Title: UMP-CMP kinase 2, mitochondrial (Cmpk2), Rattus norvegicus

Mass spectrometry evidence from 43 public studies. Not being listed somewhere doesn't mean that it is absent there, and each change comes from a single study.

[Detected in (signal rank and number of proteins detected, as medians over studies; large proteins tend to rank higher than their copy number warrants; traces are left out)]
- medial prefrontal cortex [no. 1100 of 4500 (1 study)]
- lung [no. 1700 of 7600 (2 studies, 1500 to 1800)]
- frontal cortex [no. 1500 of 5800 (2 studies, 1400 to 1600)]
- glomerulus [no. 1600 of 6200 (1 study)]
- INS-1E cells [no. 2100 of 10000 (1 study)]
- blood [no. 790 of 1400 (1 study)]
- nucleus accumbens [no. 1600 of 5900 (2 studies, 1300 to 2000)]
- ependymal cells [no. 790 of 1100 (1 study)]
- hippocampus [no. 1700 of 4800 (7 studies, 650 to 2100)]
- neurointermediate lobe of pituitary [no. 2200 of 7400 (2 studies, 2100 to 2200)]
- liver [no. 2100 of 5300 (2 studies, 1400 to 2800)]
- cerebellar white matter [no. 2100 of 4900 (1 study)]
- brain [no. 1900 of 3900 (3 studies, 1800 to 2500)]
- trigeminal ganglion [no. 2100 of 4800 (1 study)]
- medial amygdala [no. 2200 of 4500 (1 study)]
- spinal cord [no. 2700 of 6700 (2 studies, 2300 to 3200)]
- kidney [no. 2900 of 7300 (3 studies, 2700 to 3400)]
- heart left ventricle [no. 2000 of 3300 (4 studies, 1300 to 2200)]
- neocortex [no. 2100 of 3300 (1 study)]
- atrial cardiomyocytes [no. 2500 of 4400 (1 study)]
- right ventricle [no. 2900 of 5300 (1 study)]
- kidney tubules [no. 3000 of 5900 (1 study)]
- right atrium [no. 3000 of 5700 (1 study)]
- PC12 cells [no. 2500 of 3900 (1 study)]
- heart [no. 2800 of 4600 (5 studies, 2200 to 3000)]
- cortical neurons [no. 2800 of 4700 (1 study)]
- cardiomyocytes [no. 3100 of 5500 (1 study)]
- left atrium [no. 3200 of 5600 (1 study)]
- left ventricle [no. 3100 of 5400 (1 study)]
- cultured neuronal cells [no. 3400 of 6300 (1 study)]
- cerebellum molecular layer [no. 3100 of 5100 (1 study)]
- testis [no. 3500 of 5600 (1 study)]

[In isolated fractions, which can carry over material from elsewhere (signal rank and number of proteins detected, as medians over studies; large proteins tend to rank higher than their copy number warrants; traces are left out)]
- frontal cortex, synaptosomes [no. 1300 of 6700 (1 study)]
- INS-1E cells, membranes [no. 1600 of 9300 (1 study)]
- INS-1E cells, cytoplasm [no. 2000 of 6800 (1 study)]

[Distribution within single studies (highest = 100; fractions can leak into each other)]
- lung 100, kidney 43, skeletal muscle 28, testis 27
- fractions of INS-1E cells: membranes 100, whole 75, cytoplasm 72, nucleus 22

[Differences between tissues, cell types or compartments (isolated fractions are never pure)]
- synaptic vesicle fraction vs synaptosome fraction — Rattus norvegicus brain — 3.9x higher (n=3)
- nucleus vs total lysate — Rattus norvegicus INS-1E cells — 3.5x lower (n=3)
- tubules vs glomeruli, after ex vivo perifusion — Rattus norvegicus — 3.9x lower (n=3)
- lung vs kidney — Rattus norvegicus — 2.2x higher (n=4)
- testis vs kidney — Rattus norvegicus — 1.5x lower (n=4)